STK10, Serine/threonine kinase 10 in Sus scrofa

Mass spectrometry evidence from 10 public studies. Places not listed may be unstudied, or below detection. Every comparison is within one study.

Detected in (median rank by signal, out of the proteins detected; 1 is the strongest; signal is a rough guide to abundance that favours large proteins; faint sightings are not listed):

- anterior pituitary cells: #1300 of 6400 (1 study)
- endometrium: #1200 of 5100 (1 study)
- stomach fundus: #840 of 2400 (1 study)
- cecum: #1000 of 3500 (1 study)
- airway leukocytes: #890 of 2400 (1 study)
- jejunum: #1200 of 3500 (1 study)
- lung: #1600 of 6100 (1 study)
- pancreatic ductal organoids: #2100 of 8300 (1 study)
- lung lower lobe: #1600 of 3200 (1 study)
- lung: #2000 of 4600 (1 study)
- lung upper lobe: #1700 of 2900 (1 study)
- peripheral blood mononuclear cells: #1700 of 2800 (1 study)
- ileum: #1900 of 3300 (1 study)
- duodenum: #2100 of 3500 (1 study)
- pituitary gland: #4300 of 6400 (1 study)